## PE 17:0_22:2

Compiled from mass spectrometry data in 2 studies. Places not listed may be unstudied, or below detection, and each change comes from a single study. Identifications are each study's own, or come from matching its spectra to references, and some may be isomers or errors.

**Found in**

* MCF-7 cells (Homo sapiens): 1 study
* T-47D cells (Homo sapiens): 1 study
* A549 cells (Homo sapiens): 1 study

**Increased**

* palbociclib (200 nM, 7 days) vs DMSO — human T-47D breast cancer cells — 1.5x (n=4)